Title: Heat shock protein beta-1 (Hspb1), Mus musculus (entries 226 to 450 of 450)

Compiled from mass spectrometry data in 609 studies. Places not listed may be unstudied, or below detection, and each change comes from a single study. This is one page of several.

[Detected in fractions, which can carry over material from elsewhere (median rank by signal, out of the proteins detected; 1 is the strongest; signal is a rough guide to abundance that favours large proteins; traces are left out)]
- iKras PDAC cells, OOPS organic phase | rank 110 of 2600 (1 study)
- prostate dorsolateral lobe, extracellular matrix | rank 80 of 1200 (1 study)
- liver, extracellular matrix | rank 120 of 2800 (1 study)
- embryonic stem cells, cytosol | rank 140 of 3300 (1 study)
- lens, cytoskeleton | rank 37 of 200 (1 study)
- lung, insoluble fraction | rank 160 of 2000 (1 study)
- TKE2 cells, extracellular vesicles | rank 140 of 1200 (1 study)
- mouse embryonic fibroblasts, extracellular vesicles | rank 80 of 380 (1 study)
- C2C12 cells, extracellular vesicles | rank 98 of 540 (1 study)
- mesothelial cells, cytosol | rank 280 of 4200 (1 study)
- embryonic fibroblasts, membranes | rank 260 of 3700 (1 study)
- epiblast stem cells, chromatin | rank 280 of 4000 (1 study)
- lung, soluble fraction | rank 200 of 1900 (1 study)
- skeletal muscle, cytosol | rank 180 of 1500 (1 study)
- lung, extracellular vesicles | rank 290 of 3600 (1 study)
- embryonic stem cells, acid-extracted histones | rank 130 of 720 (2 studies, 43 to 210)
- C2C12 myotubes, culture medium | rank 170 of 1200 (1 study)
- triceps brachii muscle, soluble fraction | rank 140 of 720 (1 study)
- C2C12 cells, nucleus | rank 420 of 5800 (1 study)
- embryonic stem cells, ribosome pellet | rank 160 of 730 (1 study)
- primary myoblasts, cytoplasm | rank 370 of 3800 (1 study)
- spinal cord, insoluble fraction | rank 390 of 3800 (1 study)
- embryonic stem cells, mitotic chromosomes | rank 360 of 3100 (1 study)
- heart, membranes | rank 400 of 3800 (2 studies, 380 to 420)
- astrocytes, culture medium | rank 410 of 3400 (1 study)
- heart, decellularized extracellular matrix | rank 380 of 2600 (1 study)
- Melan-A cells, extracellular vesicles | rank 220 of 830 (1 study)
- sciatic nerve, myelin | rank 240 of 1000 (1 study)
- embryonic stem cells, ribosome-associated proteins | rank 210 of 730 (1 study)
- pluripotent stem cells, chromatin | rank 590 of 5600 (1 study)
- hepatocytes, culture medium | rank 300 of 1400 (1 study)
- heart, mitochondria | rank 340 of 1700 (3 studies, 300 to 420)
- kidney, nuclear extract | rank 700 of 7200 (1 study)
- embryonic stem cells, chromatin | rank 490 of 3500 (5 studies, 280 to 780)
- fibroblasts, culture medium | rank 380 of 1900 (2 studies, 160 to 590)
- gastrocnemius muscle, soluble fraction | rank 580 of 4300 (1 study)
- embryonic stem cells, nucleus | rank 650 of 5400 (2 studies, 110 to 1200)
- urinary bladder, integral membranes | rank 450 of 1800 (1 study)
- early differentiated embryonic stem cells, chromatin | rank 790 of 4200 (1 study)
- tail tendon, soluble fraction | rank 650 of 2600 (1 study)
- iKras PDAC cells, RNA-bound proteins (OOPS interface) | rank 640 of 2200 (1 study)
- brown adipose tissue, mitochondria | rank 940 of 4300 (1 study)
- gonadal white adipocytes, culture medium | rank 1200 of 6900 (1 study)
- liver, membranes | rank 1000 of 3500 (1 study)
- mesothelial cells, membranes | rank 1400 of 6000 (1 study)
- bone marrow neutrophils, neutrophil extracellular traps (Mus musculus with SFTS virus) | rank 1200 of 4200 (1 study)
- liver, nuclear extract | rank 1700 of 6500 (1 study)
- heart left ventricle, soluble fraction | rank 1600 of 5500 (1 study)
- cerebral cortex, cytosol | rank 2200 of 8200 (1 study)

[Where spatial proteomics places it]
- cytosol | E14TG2a cells
- cytoplasm | liver

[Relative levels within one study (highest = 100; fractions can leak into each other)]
- glomerular endothelial cells 100, podocytes 26, mesangial cells 3
- heart 100, lung 91, skeletal muscle 36, cerebellum 33, down to liver 22
- intestinal smooth muscle 100, intestinal crypt (Paneth cell-enriched) 5, intestinal villus 4
- lung 100
- late 2-cell embryo 100, blastocyst 77, 4-cell embryo 74, morula 59, down to late 1-cell embryo 34
- cultured microglia 100, microglia 39
- kidney 100, brain 61, liver 50
- heart 100, stomach 80, large intestine 63, skeletal muscle 40, down to bone marrow 2
- paw skin 100, sciatic nerve 83, dorsal root ganglion 43, dorsal spinal cord 17

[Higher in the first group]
- splenic follicular B cells from mice, sorted and activated in culture with anti-IgM and IL-4 for 24 h | Myc knockout vs control | 5.7x (n=3)
- amniotic fluid of mouse fetuses | day 17 vs day 15 | 100x (n=3)
- amniotic fluid of mouse fetuses | day 17 vs day 11 | 32x (n=3)
- blastocysts from C57BL/6J female x PWK/PhJ male mice, cultured in vitro from 8-cell embryos vs full-grown oocytes of C57BL/6J female mice | blastocyst vs full-grown oocyte | quantified only in Blastocyst (n=2)
- single pre-implantation mouse embryos | mTOR inhibitor (5 days) vs normal E4.5 | 4.5x (n=4)
- blood plasma of haptoglobin-knockout mice | 12 days after Trypanosoma brucei brucei infection vs before infection, in haptoglobin-knockout mice | 4x (n=3)
- bone marrow-derived macrophages differentiated in vitro with M-CSF from C57BL/6J mice | LPS plus dexamethasone vs LPS alone (24 h) | 2.8x (n=4)
- brain of C57BL/6J mice | 4 weeks vs 1 week of age | 3.4x (n=9)
- colon of adult C57BL/6 mice | DSS-induced colitis vs healthy control | 1.7x (n=2)
- EpCAM+ colonic epithelial cells sorted from distal colon of C57BL/6 mice | C. rodentium-attached vs non-attached cells, wild-type infection at 6 dpi | 2.4x (n=3)
- EpCAM+ colonic epithelial cells sorted from distal colon of C57BL/6 mice | C. rodentium-attached vs non-attached cells, CRM12 infection at 6 dpi | 2.6x (n=3)
- corpus callosum of mice | lysolecithin lesion at 14 dpi vs no injection | 2.1x (n=5)
- mouse embryonic fibroblasts and early iPSC colonies during reprogramming with Yamanaka factors | day 3 vs day 0 of reprogramming, CYLD-deficient | 1.6x (n=3)
- TRF2ts Trf2-/-;p53-/- mouse embryonic fibroblasts | Ube2d3 knockdown vs control shRNA, both after 3 h telomere uncapping at 37 °C | 1.5x (n=3)
- immortalized mouse embryonic fibroblasts | Lonp1 siRNA knockdown vs non-targeting siRNA, both in Clpp knockout cells | 1.7x (n=3)
- mouse E14Tg2a embryonic stem cells | 2iL to serum/LIF for 1 day vs 2iL | 1.8x (n=3)
- mouse E14Tg2a embryonic stem cells | 2iL to serum/LIF for 3 days vs 2iL | 1.6x (n=3)
- forepaws of mice | RDEB vs wild type, 3-4 weeks old | 1.5x (n=3)
- gastrocnemius muscle of adult male mice | COX10 knockout vs wild type | 1.9x (n=3)
- hearts of 26-day-old Bud23 fl/fl mice | Bud23 knockout (Mck-Cre) vs Cre-negative littermate control | 2.4x (n=3)
- ultrapure mitochondria isolated from hearts of 17-week-old mice | Ssbp1 knockout vs control | 1.5x (n=5)
- heart tissue of mice | heterozygous Chchd10 mutant knock-in vs wild type | 2.4x (n=4)
- heart of young mice | cardiac-specific Cox10 knockout vs wild type | 1.5x (n=5)
- heart tissue of mice | Barth syndrome model vs wild type, both given solvent | 1.8x (n=3)
- hearts of mice | AAV wild-type Rbm20 vs PBS, in wild-type mice | 1.7x (n=4)
- hearts of mice | Rbm20-R636Q homozygous (DCM) vs wild type, both given PBS | 1.6x (n=4)
- primary hepatocytes isolated from mouse liver, cultured | Lrrc58 siRNA B vs scramble siRNA | 1.4x (n=5)
- hippocampus of adult male C57BL/6N mice | pilocarpine-induced status epilepticus vs mock treatment, both 24 h after, diazepam given to both | 4.1x (n=4)
- kidney of adult mice | unilateral ureteral obstruction vs sham operation | 33x (n=5)
- kidney of C57BL/6J mice | 4 weeks vs 1 week of age | 1.8x (n=10)
- kidney of adult male C57BL/6 mice | sepsis-associated acute kidney injury vs sepsis without kidney injury, both 24 h after LPS | 2.4x (n=6)
- kidney of male mice | ischemia-reperfusion injury vs sham, both on control diet | 3.2x (n=3)
- kidney of male mice | ischemia-reperfusion injury vs sham, both on methionine-deprived diet | 1.8x (n=3)
- kidney of mice with hepatocyte-specific Uox deletion and control mice | liver-specific Uox knockout vs control | 1.9x (n=6)
- mouse kidney medullary (KM) cells | ethanol vs untreated, in wild-type cells | 2.6x (n=3)
- mouse oocytes and preimplantation embryos | late 2-cell embryo vs late 1-cell embryo | 2.7x (n=3)
- whole lenses of postnatal day 1 C57BL/6J mice vs whole lenses of embryonic day 15.5 C57BL/6J mice | postnatal day 1 vs embryonic day 15.5, wild type | 3x (n=3)
- whole lenses of postnatal day 30 C57BL/6J mice vs whole lenses of postnatal day 1 C57BL/6J mice | postnatal day 30 vs postnatal day 1, wild type | 13x (n=3)
- decellularized and ECM-enriched liver of C57BL/6 mice | MC38 liver metastases vs intact liver | 31x (n=4)
- liver of 1-year-old mice | Fbxl4 knockout vs wild type | 1.9x (n=3)
- liver of male C57BL/6 mice | CCl4 vs olive oil control | 3.1x (n=3)
- liver of adult C57BL/6 mice | NRF1 knockout vs control | 2.6x (n=12)
- liver tissue of adult male C57BL/6N mice on a high-fat diet | IMT vs vehicle, both on a high-fat diet | 1.5x (n=3)
- liver of adult male C57BL/6J mice | high-fat diet alternating with ketogenic diet vs high-fat diet alone | 3x (n=2)
- livers of adult female mice after 24 h fasting | hepatocyte Tsc1 knockout vs wild type | 2.1x (n=4)
- livers of adult female mice after 24 h fasting | hepatocyte Tsc1 knockout with RagA GTP vs wild type | 2.1x (n=4)
- liver of mice | advanced NASH (fibrotic) vs normal | 3.8x (n=8)
- cytoplasmic fraction of livers from 3-month-old C57BL/6 mice | hepatocyte-specific Atg7 knockout vs control | 20x
- liver of mice | with gut microbiota vs germ-free, both fed high oleic safflower oil diet | 2.6x (n=5)
- liver of adult male mice | fast food-mimicking diet vs low-fat diet, both at 22 °C for 24 weeks | 3.2x (n=6)
- liver of mice | high-fat diet vs normal chow diet | 8x (n=8)
- mouse lung tumor-derived cells expressing Eml4-Alk variant 3 | lorlatinib vs DMSO | quantified only in V3 lorlatinib (n=4)
- mouse embryonic fibroblast (MEF) cells | osmotic stress (sucrose 450 mosm/L, 24 h) vs control medium, both mock transfected | 1.6x (n=5)
- mouse MH22a hepatoma cells | tirapazamine-resistant subline (kept in 5 µM tirapazamine) vs parental line | 1.5x (n=3)
- mouse prostate cancer MPC3 cells | RNF185 shRNA knockdown vs empty pLKO vector control | 1.6x (n=3)
- neural stem cells differentiated in culture from mouse E14 embryonic stem cells | Mettl9 knockout vs wild type | 2.3x (n=3)
- pancreas of mice | cerulein-induced acute pancreatitis vs sham | 6.7x (n=6)
- pancreatic islets of female mice | beta-cell Vps41 knockout vs floxed control | 1.7x (n=3)
- primary hepatocytes isolated from liver of adult male C57BL/6NTac mice and 2D-cultured vs liver of adult male C57BL/6NTac mice | 24 h 2D culture of primary hepatocytes vs whole liver | 2x (n=8)
- primary myoblasts isolated from mouse gastrocnemius muscle and expanded in culture | ERK inhibitor (24 h) vs DMSO | 3.2x (n=3)
- right ventricle of mice | Pkp2 conditional knockout vs control | 1.5x (n=5)
- sciatic nerve of C57BL/6J mice | 14-week-old vs 4-week-old females | 2x (n=3)
- sciatic nerve of 4-week-old male mice | spared nerve injury vs sham surgery, 7 days after | 1.5x (n=6)
- soleus muscle of adult male C57BL/6J mice | hypergravity (3 g) vs normal gravity (1 g) | 1.7x (n=5)
- spinal cord of mice | spinal cord injury (7 days) vs sham | 4.7x (n=3)
- spleen of C57BL/6J mice | 4 weeks vs 1 week of age | 1.7x (n=10)

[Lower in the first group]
- aorta segments of adult male Apoe-/- mice | angiotensin II infusion vs saline | 1.8x (n=48)
- aorta of Ldlr-deficient mice | high-fat diet vs regular chow diet, 6 months | 1.7x (n=4)
- single pre-implantation mouse embryos | FOXO inhibitor vs none, both under mTOR inhibitor for 2 days | 3.1x (n=5)
- single pre-implantation mouse embryos | FOXO inhibitor vs none, both under mTOR inhibitor for 5 days | 3x (n=4)
- single pre-implantation mouse embryos | CPT1 inhibitor vs none, both under mTOR inhibitor for 5 days | 5x (n=4)
- single pre-implantation mouse embryos | FOXO inhibitor vs none, both with L-carnitine under mTOR inhibitor for 2 days | 2.6x (n=4)
- single pre-implantation mouse embryos | FOXO inhibitor vs none, both with L-carnitine under mTOR inhibitor for 5 days | 7.4x (n=5)
- bronchoalveolar lavage fluid of mice | LPS (48 h) vs unchallenged, wild type mice | 4.3x
- bronchoalveolar lavage fluid of mice | LPS (48 h) vs unchallenged, mannose receptor knockout mice | 5.3x
- C2C12 mouse myoblast cultures | myotubes (72-96 h of differentiation) vs myoblasts (0-24 h of differentiation) | 1.7x (n=2)
- C2C12 mouse myoblast cells | Zbed6 knockout vs wild type | 11x
- C2C12 mouse myoblast cell lysates | Igf2 GGCT motif deletion vs wild type | 8.4x
- carotid artery and aortic vessel segments of ApoE-/- C57BL/6J mice on a high-fat diet after tandem stenosis surgery | unstable plaque vs healthy plaque-free artery | 1.6x (n=8)
- cochleae of male BALB/c mice vs cochleae of adult male BALB/c mice | neonatal vs normal-hearing adult | 6.6x (n=3)
- astrocytes cultured from postnatal cerebral cortex of C57BL/6J mice | EGF + bFGF vs bFGF alone (10-day culture) | 3.5x (n=4)
- cultured mouse cells with mutant ZNG1 vs cultured mouse cells with wild-type ZNG1 | ZNG1 mutant vs wild type, both with Beng50 | 1.6x (n=4)
- immortalized mouse embryonic fibroblasts | Clpp knockout vs control, both with non-targeting siRNA | 3.3x (n=3)
- immortalized mouse embryonic fibroblasts | Clpp knockout plus Lonp1 knockdown vs control | 2x (n=3)
- mouse embryonic stem cells (E14TG2a) differentiated towards epiblast-like cells | 48 h of epiblast-like cell induction vs untreated | 1.7x (n=4)
- mouse embryonic stem cells (E14TG2a) differentiated towards epiblast-like cells | 72 h of epiblast-like cell induction vs untreated | 9.4x (n=4)
- female 1.8 XX mouse embryonic stem cells | XO vs XX wild type | 2.1x (n=6)
- ribosome-associated proteins enriched by RAPIDASH from mouse E14 embryonic stem cells vs ribosome-containing sucrose cushion pellet from mouse E14 embryonic stem cells | RAPIDASH eluate vs sucrose cushion pellet | 1.6x (n=3)
- epiblast-like cells differentiated for 48 h from mouse J1 embryonic stem cells vs naive mouse J1 embryonic stem cells cultured in 2i/LIF | epiblast-like cells (48 h differentiation) vs naive embryonic stem cells, both wild type | 1.6x (n=3)
- epididymal visceral white adipose tissue of mice | 8 weeks high-fat diet vs 8 weeks regular chow | 2.5x (n=5)
- epididymal visceral white adipose tissue of mice | 4 weeks high-fat diet then 4 weeks chow vs 8 weeks regular chow | 3.8x (n=5)
- mouse EPP2 pancreatic cancer cells with doxycycline-induced Cas9 | Ctu1 knockout vs control, both DMSO | 1.8x (n=5)
- mouse EPP2 pancreatic cancer cells with doxycycline-induced Cas9 | Elp3 knockout vs control, both DMSO | 2.6x (n=5)
- mouse EPP2 pancreatic cancer cells with doxycycline-induced Cas9 | Elp3 knockout vs control, both with 50 nM rapamycin | 1.8x (n=5)
- mouse embryonic stem cell-derived gastruloids | 48 h vs 0 h | 1.8x (n=3)
- mouse embryonic stem cell-derived gastruloids | 72 h vs 0 h | 5.7x (n=3)
- mouse embryonic stem cell-derived gastruloids | 96 h vs 0 h | 9.7x (n=3)
- mouse embryonic stem cell-derived gastruloids | 120 h vs 0 h | 11x (n=3)
- organotypic hippocampal slice cultures from C57BL/6 mouse pups | Sindbis-eGFP vector (72 h) vs PBS injection | 2.1x (n=6)
- RNA-crosslinked protein interface fraction (OOPS) of mouse iKras pancreatic ductal adenocarcinoma cells | Kras G12D induction (doxycycline 24 h) vs uninduced | 1.9x (n=6)
- intestinal epithelial cells isolated from the colon of mice | wild-type Citrobacter rodentium infection vs uninfected | 1.5x (n=2)
- kidney of male mice | methionine-deprived diet vs control diet, both after ischemia-reperfusion injury | 1.6x (n=3)
- liver of male C57BL/6 mice | NPLC0393 vs no NPLC0393, both with CCl4 | 1.7x (n=3)
- liver of adult male C57BL/6J mice | high-fat diet vs normal chow diet | 1.8x (n=2)
- liver of adult male CD2F1 mice | C26 tumour-bearing cachexia vs PBS control, both vehicle-treated | 1.8x (n=4)
- lung tissue of mice | bleomycin vs saline, in Vcan heterozygous mice | 2.3x (n=3)
- lung of adult C57BL/6J mice | bleomycin (21 days) vs PBS, in wild type | 1.3x (n=3)
- phagosomes isolated from RAW264.7 mouse macrophages | IFN-γ activation vs resting | 2.4x (n=3)
- back skin of adult mice | imiquimod with vehicle gel vs vehicle gel only | 1.8x (n=6)
- tears of adult female mice | Pax6+/- mutant vs Pax6+/+ control, basal tears | 1.9x (n=5)

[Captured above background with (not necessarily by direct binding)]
- anti-FLAG pull-downs from mouse embryonic fibroblasts | HDAC1-FLAG pull-down vs control pull-down | 4.8x (n=4)
- anti-FLAG pull-downs from Eif4a2-knockout mouse embryonic stem cells | FLAG-Eif4a2 PTC pull-down vs empty FLAG vector | 6.9x (n=3)
- anti-FLAG pull-downs from DKO_0 mouse embryonic stem cells lacking Dnmt3a/3b after Dnmt1 knockdown reversal | Uhrf1-FLAG pull-down vs untagged control | 3.6x (n=3)
- anti-FLAG pull-downs from crosslinked chromatin of mouse embryonic stem cells | Morc3-3xFLAG pull-down vs untagged control pull-down | 4.2x (n=3)
- anti-FLAG immunoprecipitates from mouse embryonic stem cells | tagged Ago2 pull-down vs untagged control | 2.1x (n=3)
- anti-GR chromatin pull-downs from liver of mice on a high-fat diet vs anti-IgG chromatin pull-downs from liver of mice on a high-fat diet | GR ChIP vs IgG ChIP, high-fat diet | quantified only in HF GR (n=3)
- ChIP pull-downs of crosslinked chromatin from mouse liver | TRF2 ChIP vs IgG ChIP | quantified only in TRF2 ChIP (n=4)
- anti-FLAG pull-downs from nuclear extracts of mouse P19 cells expressing Trnp1 | FLAG-Trnp1 pull-down vs untagged Trnp1 control | 3.3x (n=3)
- streptavidin pull-downs from mouse P19 cells expressing gamma2-COP-ultraID vs streptavidin pull-downs from mouse P19 cells expressing ultraID-Ago2 | gamma2-COP-ultraID pull-down vs Ago2-ultraID pull-down, mock-treated | quantified only in gamma2-COP mock (n=3)
- streptavidin pull-downs from quadriceps muscle of adult mice | titin-BioID knock-in vs wild type | 3.9x (n=3)

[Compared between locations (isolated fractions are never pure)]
- Mus musculus | isolated brain endothelial cells vs full brain tissue | 16x higher (n=4)
- Mus musculus | GFP-positive interneurons vs GFP-negative cells, both sham | quantified only in GFP- sham (n=6)
- Mus musculus | cTECs vs mTECs | 2.2x lower (n=3)
- Mus musculus | distal vs proximal colon epithelium | 1.7x higher (n=4)
- Mus musculus | dorsal spinal cord vs dorsal root ganglia | 2.5x lower (n=6)
- FACS-sorted cells from mouse embryonic stem cell-derived gastruloids | BFP-positive vs reporter-negative cells | 30x higher (n=3)
- FACS-sorted cells from mouse embryonic stem cell-derived gastruloids | GFP-positive vs reporter-negative cells | 2.6x lower (n=3)
- FACS-sorted cells from mouse embryonic stem cell-derived gastruloids | RFP-positive vs reporter-negative cells | 1.6x higher (n=3)
- Mus musculus | heart vs skeletal muscle | 2.7x higher (n=4)
- laser-capture microdissected regions of mouse small intestine | crypt region (Paneth cell-enriched) vs smooth muscle | 18x lower (n=3)
- Mus musculus | kidney vs brain | 1.6x higher (n=2)
- Mus musculus nuclear extract | kidney vs liver, ZT4 | 4x higher (n=3)
- Mus musculus nuclear extract | kidney vs liver, ZT7 | 2.3x higher (n=3)
- Mus musculus | abscess vs cortex, 4 days post infection | 5.5x higher (n=3)
- Mus musculus | lung vs kidney | quantified only in lung (n=3)
- Mus musculus nuclear extract | lung vs liver, ZT7 | 17x higher (n=3)
- Mus musculus nuclear extract | lung vs liver, ZT10 | 12x higher (n=3)
- Mus musculus | mesangial cells vs endothelial cells | 25x lower (n=5)
- Mus musculus | podocytes vs endothelial cells | 3.9x lower (n=5)
- myosin-heavy-chain-immunolabeled, laser-microdissected skeletal muscle fibers from soleus and tibialis anterior of wild-type mice | type IIx vs type I fibers | 2.2x lower (n=13)
- Mus musculus | epithelial cell-enriched fraction vs whole jejunum tissue | 5.1x lower (n=9)

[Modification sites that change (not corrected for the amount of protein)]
- S102 phosphorylation (P14602): muscle bundles of mice | compound 258 (2 h) vs vehicle (2 h) | 1.8x higher (n=5)
- S13 phosphorylation (P14602): mouse embryonic stem cells (E14TG2a) differentiated towards epiblast-like cells | 30 min of epiblast-like cell induction vs untreated | 6.4x higher (n=4)
- S13 phosphorylation (P14602): mouse embryonic stem cells grown in SILAC medium | etoposide (0.5 µM, 4 h) vs untreated | 1.8x higher (n=2)
- S13 phosphorylation (P14602): quiescent primary lung fibroblasts from mice, grown to confluence in culture | 32 °C vs 37 °C, both in 350 mOsm/l medium | 1.5x lower (n=2)
- S15 phosphorylation (P14602): mouse embryonic stem cells (E14TG2a) differentiated towards epiblast-like cells | 72 h of epiblast-like cell induction vs untreated | 16x lower (n=4)
- S15 phosphorylation (P14602): mouse embryonic stem cells grown in SILAC medium | etoposide (0.5 µM, 4 h) vs untreated | 2.1x higher (n=2)
- S15 phosphorylation (P14602): left ventricle tissue of adult mice | enalapril and metoprolol vs saline, in sham-operated mice | 2.4x lower (n=6)
- S15 phosphorylation (P14602): hippocampus of adult male C57BL/6N mice | pilocarpine-induced status epilepticus vs mock treatment, both 4 h after, diazepam given to both | 2x higher (n=4)
- S15 phosphorylation (P14602): hippocampus of adult male C57BL/6N mice | pilocarpine-induced status epilepticus vs mock treatment, both 24 h after, diazepam given to both | 4.4x higher (n=4)
- S15 phosphorylation (P14602): quiescent primary lung fibroblasts from mice, grown to confluence in culture | 32 °C vs 37 °C, both in 350 mOsm/l medium | 2.3x lower (n=2)
- S15 phosphorylation (P14602): mouse mammary tumour cells with a conditional p38a (Mapk14) allele, SILAC-labelled cultures, phosphopeptide-enriched | p38a deletion (4-hydroxytamoxifen) vs ethanol vehicle | 3.4x lower (n=7)
- S15 phosphorylation (P14602): mouse NMuMG mammary epithelial cells stably expressing the indicated construct | Fgfr2 lacking exon 18 fused to Bicc1 vs full-length Fgfr2 fused to Bicc1 | 2.3x lower (n=3)
- S203 phosphorylation (P14602): quiescent primary lung fibroblasts from mice, grown to confluence in culture | 32 °C vs 37 °C, both in 350 mOsm/l medium | 1.7x lower (n=2)
- S86 phosphorylation (P14602): 3T3-L1 adipocytes differentiated in culture from fibroblasts | BCNU and auranofin (2 h) vs untreated, both without insulin | 2.6x higher (n=4)
- S86 phosphorylation (P14602): mouse 3T3-L1 adipocytes differentiated in culture | dexamethasone vs untreated, both insulin-stimulated | 5.5x higher (n=4)
- S86 phosphorylation (P14602): mouse 3T3-L1 adipocytes differentiated in culture | dexamethasone vs untreated, both unstimulated | 7.9x higher (n=4)
- S86 phosphorylation (P14602): mouse embryonic stem cells (E14TG2a) differentiated towards epiblast-like cells | 72 h of epiblast-like cell induction vs untreated | 26x lower (n=4)
- S86 phosphorylation (P14602): mouse embryonic stem cells grown in SILAC medium | etoposide (0.5 µM, 4 h) vs untreated | 1.8x higher (n=2)
- S86 phosphorylation (P14602): quiescent primary lung fibroblasts from mice, grown to confluence in culture | 32 °C vs 37 °C, both in 350 mOsm/l medium | 2.4x lower (n=2)
- S86 phosphorylation (P14602): mouse NMuMG mammary epithelial cells stably expressing the indicated construct | Fgfr2 lacking exon 18 fused to Bicc1 vs full-length Fgfr2 fused to Bicc1 | 1.9x lower (n=3)
- S90 phosphorylation (P14602): hippocampus of adult male C57BL/6N mice | pilocarpine-induced status epilepticus vs mock treatment, both 4 h after, diazepam given to both | 1.4x higher (n=4)
- S90 phosphorylation (P14602): hippocampus of adult male C57BL/6N mice | pilocarpine-induced status epilepticus vs mock treatment, both 24 h after, diazepam given to both | 4.1x higher (n=4)
- S90 phosphorylation (P14602): quiescent primary lung fibroblasts from mice, grown to confluence in culture | 32 °C vs 37 °C, both in 350 mOsm/l medium | 2.1x lower (n=2)
- T147 phosphorylation (P14602): mouse embryonic stem cells grown in SILAC medium | etoposide (0.5 µM, 4 h) vs untreated | 1.8x higher (n=2)